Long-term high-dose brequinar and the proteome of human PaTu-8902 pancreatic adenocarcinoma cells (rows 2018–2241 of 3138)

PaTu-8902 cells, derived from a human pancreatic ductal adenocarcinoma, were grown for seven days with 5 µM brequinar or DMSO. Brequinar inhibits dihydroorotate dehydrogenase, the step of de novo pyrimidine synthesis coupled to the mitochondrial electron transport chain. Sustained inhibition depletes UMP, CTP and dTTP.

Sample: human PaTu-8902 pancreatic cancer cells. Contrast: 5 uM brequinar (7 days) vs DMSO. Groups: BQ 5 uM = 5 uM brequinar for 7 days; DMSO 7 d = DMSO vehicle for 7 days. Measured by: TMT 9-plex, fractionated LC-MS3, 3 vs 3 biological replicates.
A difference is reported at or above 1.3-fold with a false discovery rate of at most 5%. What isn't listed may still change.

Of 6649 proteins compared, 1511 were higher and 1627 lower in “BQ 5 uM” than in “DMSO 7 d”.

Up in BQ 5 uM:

| Gene | Factor | Same direction in | q |
| --- | --- | --- | --- |
| SCRN2 | 1.5× | 3/3 | 0.0003 |
| PMS1 | 1.5× | 3/3 | 2e-05 |
| ITPA | 1.5× | 3/3 | 6e-05 |
| GUSB | 1.5× | 3/3 | 6e-05 |
| YBX3 | 1.5× | 3/3 | 8e-05 |
| BCS1L | 1.5× | 3/3 | 2e-05 |
| PIGN | 1.5× | 3/3 | 3e-05 |
| AFG3L2 | 1.5× | 3/3 | 2e-05 |
| TPD52L2 | 1.5× | 3/3 | 0.001 |
| CDC25B | 1.5× | 3/3 | 3e-05 |
| PERP | 1.5× | 3/3 | 0.0005 |
| ZNF384 | 1.5× | 3/3 | 3e-05 |
| ALDH7A1 | 1.5× | 3/3 | 2e-05 |
| COX7A2 | 1.5× | 3/3 | 0.0002 |
| PGAP4 | 1.5× | 3/3 | 0.0001 |
| JAG1 | 1.5× | 3/3 | 2e-05 |
| APMAP | 1.5× | 3/3 | 0.0001 |
| ATP6V1B2 | 1.5× | 3/3 | 3e-05 |
| PGAM1 | 1.5× | 3/3 | 0.002 |
| UBR7 | 1.4× | 3/3 | 3e-05 |
| SART3 | 1.4× | 3/3 | 7e-05 |
| LYRM1 | 1.4× | 3/3 | 8e-05 |
| CHN1 | 1.4× | 3/3 | 2e-05 |
| TMEM175 | 1.4× | 3/3 | 0.001 |
| PNISR | 1.4× | 3/3 | 2e-05 |
| PGRMC2 | 1.4× | 3/3 | 1e-05 |
| LMAN2 | 1.4× | 3/3 | 0.0003 |
| FAM136A | 1.4× | 3/3 | 3e-05 |
| ZDHHC5 | 1.4× | 3/3 | 2e-05 |
| CORO1C | 1.4× | 3/3 | 4e-05 |
| GPD2 | 1.4× | 3/3 | 2e-05 |
| ZNF326 | 1.4× | 3/3 | 1e-05 |
| HK2 | 1.4× | 3/3 | 2e-05 |
| HCCS | 1.4× | 3/3 | 4e-05 |
| NELFB | 1.4× | 3/3 | 4e-05 |
| AP4M1 | 1.4× | 3/3 | 5e-05 |
| STX4 | 1.4× | 3/3 | 9e-06 |
| ARFIP1 | 1.4× | 3/3 | 3e-05 |
| GTF2E2 | 1.4× | 3/3 | 8e-06 |
| EIF4E | 1.4× | 3/3 | 7e-05 |
| HMGB3 | 1.4× | 3/3 | 0.0002 |
| SERPINH1 | 1.4× | 3/3 | 0.003 |
| MPP2 | 1.4× | 3/3 | 4e-05 |
| CXXC1 | 1.4× | 3/3 | 7e-05 |
| PPTC7 | 1.4× | 3/3 | 8e-05 |
| CIC | 1.4× | 3/3 | 2e-05 |
| HACD3 | 1.4× | 3/3 | 2e-05 |
| LRATD2 | 1.4× | 3/3 | 9e-06 |
| TRAPPC6B | 1.4× | 3/3 | 6e-05 |
| CFDP1 | 1.4× | 3/3 | 0.001 |
| SETD7 | 1.4× | 3/3 | 0.0006 |
| PGM3 | 1.4× | 3/3 | 0.0001 |
| RPE | 1.4× | 3/3 | 0.0002 |
| PPIL4 | 1.4× | 3/3 | 4e-05 |
| LPCAT2 | 1.4× | 3/3 | 3e-05 |
| MED28 | 1.4× | 3/3 | 0.0003 |
| SRPRB | 1.4× | 3/3 | 5e-05 |
| PIP4P1 | 1.4× | 3/3 | 3e-05 |
| GLOD4 | 1.4× | 3/3 | 0.0005 |
| DIPK1A | 1.4× | 3/3 | 6e-05 |
| RO60 | 1.4× | 3/3 | 3e-05 |
| STX8 | 1.4× | 3/3 | 3e-05 |
| INPP1 | 1.4× | 3/3 | 0.0003 |
| ERGIC1 | 1.4× | 3/3 | 8e-06 |
| JOSD1 | 1.4× | 3/3 | 0.0003 |
| MLH1 | 1.4× | 3/3 | 7e-05 |
| REPS2 | 1.4× | 3/3 | 4e-05 |
| MCUR1 | 1.4× | 3/3 | 0.0001 |
| OASL | 1.4× | 3/3 | 3e-05 |
| NPC1 | 1.4× | 3/3 | 3e-05 |
| TXN2 | 1.4× | 3/3 | 0.005 |
| RBSN | 1.4× | 3/3 | 3e-05 |
| HSCB | 1.4× | 3/3 | 0.0002 |
| TIGAR | 1.4× | 3/3 | 0.002 |
| GLE1 | 1.4× | 3/3 | 6e-05 |
| RAB35 | 1.4× | 3/3 | 4e-05 |
| SNX18 | 1.4× | 3/3 | 0.0005 |
| NASP | 1.4× | 3/3 | 0.001 |
| IFI30 | 1.4× | 3/3 | 6e-05 |
| B4GALT4 | 1.4× | 3/3 | 3e-05 |
| CUL5 | 1.4× | 3/3 | 1e-05 |
| PCNT | 1.4× | 3/3 | 3e-05 |
| ARMC8 | 1.4× | 3/3 | 1e-05 |
| CTNND1 | 1.4× | 3/3 | 2e-05 |
| CLN5 | 1.4× | 3/3 | 2e-05 |
| CACUL1 | 1.4× | 3/3 | 0.0003 |
| MIER3 | 1.4× | 3/3 | 7e-05 |
| INTS14 | 1.4× | 3/3 | 1e-05 |
| DHX35 | 1.4× | 3/3 | 2e-05 |
| SLC30A5 | 1.4× | 3/3 | 9e-05 |
| XRCC5 | 1.4× | 3/3 | 0.0003 |
| CRABP2 | 1.4× | 3/3 | 0.0001 |
| L2HGDH | 1.4× | 3/3 | 3e-05 |
| SLC5A3 | 1.4× | 3/3 | 6e-05 |
| CYP20A1 | 1.4× | 3/3 | 0.0001 |
| SMNDC1 | 1.4× | 3/3 | 6e-05 |
| BRI3BP | 1.4× | 3/3 | 8e-05 |
| PHYH | 1.4× | 3/3 | 6e-05 |
| MSRB2 | 1.4× | 3/3 | 0.0002 |
| FADS3 | 1.4× | 3/3 | 0.0001 |
| GNPAT | 1.4× | 3/3 | 0.0001 |
| DNAJB11 | 1.4× | 3/3 | 3e-05 |
| TTC33 | 1.4× | 3/3 | 0.0002 |
| MCU | 1.4× | 3/3 | 3e-05 |
| ABCD1 | 1.4× | 3/3 | 9e-05 |
| STAMBPL1 | 1.4× | 3/3 | 3e-05 |
| SLC25A36 | 1.4× | 3/3 | 9e-05 |
| SURF4 | 1.4× | 3/3 | 8e-05 |
| SCML2 | 1.4× | 3/3 | 0.0002 |
| RFXAP | 1.4× | 3/3 | 0.0008 |
| IPO13 | 1.4× | 3/3 | 0.001 |
| EMD | 1.4× | 3/3 | 2e-05 |

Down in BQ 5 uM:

| Symbol | Factor | Same direction in | q |
| --- | --- | --- | --- |
| AARSD1 | 1.5× | 3/3 | 4e-05 |
| TMEM131L | 1.5× | 3/3 | 0.0001 |
| ME1 | 1.5× | 3/3 | 0.0002 |
| H2AZ2 | 1.5× | 3/3 | 2e-05 |
| RNF31 | 1.5× | 3/3 | 0.0002 |
| RIOK1 | 1.5× | 3/3 | 8e-05 |
| PRDM10 | 1.5× | 3/3 | 4e-05 |
| CHDH | 1.5× | 3/3 | 0.05 |
| TAB1 | 1.5× | 3/3 | 0.003 |
| TRIM24 | 1.5× | 3/3 | 2e-05 |
| MIPEP | 1.5× | 3/3 | 8e-05 |
| NUDT1 | 1.5× | 3/3 | 0.0006 |
| PHF3 | 1.5× | 3/3 | 1e-05 |
| ZGPAT | 1.5× | 3/3 | 2e-05 |
| COMMD10 | 1.5× | 3/3 | 0.0004 |
| USP16 | 1.5× | 3/3 | 0.0001 |
| NR2C2 | 1.5× | 3/3 | 1e-05 |
| URGCP | 1.5× | 3/3 | 9e-05 |
| EGLN1 | 1.5× | 3/3 | 0.0002 |
| BTRC | 1.5× | 3/3 | 5e-05 |
| ZNF770 | 1.5× | 3/3 | 2e-05 |
| UBTF | 1.5× | 3/3 | 4e-05 |
| BRCC3 | 1.5× | 3/3 | 7e-05 |
| CCDC22 | 1.5× | 3/3 | 0.0003 |
| SEMA3C | 1.5× | 3/3 | 5e-05 |
| EIF1 | 1.5× | 3/3 | 8e-05 |
| SEZ6L2 | 1.5× | 3/3 | 7e-06 |
| DNAJB12 | 1.5× | 3/3 | 2e-05 |
| NAA10 | 1.5× | 3/3 | 0.002 |
| UBA5 | 1.5× | 3/3 | 0.005 |
| EIF3M | 1.5× | 3/3 | 0.0001 |
| TDRD3 | 1.5× | 3/3 | 4e-06 |
| ATG4B | 1.5× | 3/3 | 0.001 |
| PLEKHG5 | 1.5× | 3/3 | 4e-05 |
| SFPQ | 1.5× | 3/3 | 8e-05 |
| VANGL1 | 1.5× | 3/3 | 1e-05 |
| FHL3 | 1.5× | 3/3 | 0.0002 |
| PEX5 | 1.5× | 3/3 | 0.0006 |
| KLC2 | 1.5× | 3/3 | 0.0006 |
| TUBGCP2 | 1.5× | 3/3 | 0.0006 |
| ZNF714 | 1.5× | 3/3 | 0.0002 |
| GNG5 | 1.5× | 3/3 | 1e-05 |
| FOXO3 | 1.5× | 3/3 | 0.0006 |
| SEL1L3 | 1.5× | 3/3 | 7e-05 |
| SNRPE | 1.5× | 3/3 | 8e-06 |
| EIF3B | 1.5× | 3/3 | 6e-05 |
| FTH1 | 1.5× | 3/3 | 0.0002 |
| B4GALNT3 | 1.5× | 3/3 | 4e-05 |
| KRR1 | 1.5× | 3/3 | 1e-05 |
| ARHGDIB | 1.5× | 3/3 | 0.0003 |
| NEMF | 1.5× | 3/3 | 0.0009 |
| ZNF800 | 1.5× | 3/3 | 2e-05 |
| SMAP | 1.5× | 3/3 | 5e-05 |
| PARD3 | 1.5× | 3/3 | 7e-06 |
| MAD1L1 | 1.5× | 3/3 | 6e-05 |
| SLC7A1 | 1.5× | 3/3 | 3e-05 |
| ASPSCR1 | 1.5× | 3/3 | 0.0001 |
| CALB1 | 1.5× | 3/3 | 0.002 |
| CDC40 | 1.5× | 3/3 | 8e-06 |
| NID1 | 1.5× | 3/3 | 0.0003 |
| KLC4 | 1.5× | 3/3 | 0.0009 |
| NCOA6 | 1.5× | 3/3 | 4e-05 |
| IPO5 | 1.5× | 3/3 | 0.002 |
| MAP3K7 | 1.5× | 3/3 | 0.0005 |
| STK11IP | 1.5× | 3/3 | 3e-05 |
| TGFBI | 1.5× | 3/3 | 3e-05 |
| BANP | 1.5× | 3/3 | 9e-06 |
| PAICS | 1.5× | 3/3 | 0.001 |
| GATAD1 | 1.5× | 3/3 | 1e-05 |
| WRAP73 | 1.5× | 3/3 | 0.0002 |
| IRAK2 | 1.5× | 3/3 | 0.0002 |
| ZNF24 | 1.5× | 3/3 | 5e-05 |
| ACACA | 1.5× | 3/3 | 6e-05 |
| OBI1 | 1.5× | 3/3 | 6e-06 |
| EIF3E | 1.5× | 3/3 | 5e-05 |
| CD2AP | 1.5× | 3/3 | 0.008 |
| PSMA3 | 1.5× | 3/3 | 7e-06 |
| INO80B | 1.5× | 3/3 | 7e-05 |
| HSPA8 | 1.5× | 3/3 | 2e-05 |
| PIK3R4 | 1.5× | 3/3 | 8e-06 |
| RBM10 | 1.5× | 3/3 | 2e-05 |
| ATP11A | 1.5× | 3/3 | 2e-05 |
| IRF3 | 1.5× | 3/3 | 0.001 |
| TFDP1 | 1.5× | 3/3 | 3e-05 |
| CYP51A1 | 1.5× | 3/3 | 6e-06 |
| EHD4 | 1.5× | 3/3 | 0.0004 |
| UNC45A | 1.5× | 3/3 | 0.0002 |
| LGALS8 | 1.5× | 3/3 | 1e-05 |
| FOXP4 | 1.5× | 3/3 | 4e-05 |
| FASTKD3 | 1.5× | 3/3 | 3e-05 |
| PPP1R9A | 1.5× | 3/3 | 5e-05 |
| GATC | 1.5× | 3/3 | 5e-05 |
| MCFD2 | 1.5× | 3/3 | 0.001 |
| ROR1 | 1.5× | 3/3 | 3e-05 |
| FASTKD5 | 1.5× | 3/3 | 2e-05 |
| IFT56 | 1.5× | 3/3 | 5e-05 |
| LRRN1 | 1.5× | 3/3 | 3e-05 |
| NF2 | 1.5× | 3/3 | 9e-06 |
| FMNL3 | 1.5× | 3/3 | 2e-05 |
| ECE1 | 1.5× | 3/3 | 3e-05 |
| DENND11 | 1.5× | 3/3 | 4e-05 |
| EIF3H | 1.5× | 3/3 | 5e-05 |
| IREB2 | 1.5× | 3/3 | 0.0002 |
| ITGB1BP1 | 1.5× | 3/3 | 9e-05 |
| JADE2 | 1.5× | 3/3 | 5e-05 |
| PTPRB | 1.5× | 3/3 | 5e-05 |
| STYK1 | 1.5× | 3/3 | 1e-05 |
| EIF3C | 1.5× | 3/3 | 6e-05 |
| EIF3A | 1.5× | 3/3 | 3e-05 |
| KARS1 | 1.5× | 3/3 | 0.0005 |
| TTI2 | 1.5× | 3/3 | 0.0007 |
| ABR | 1.5× | 3/3 | 0.0001 |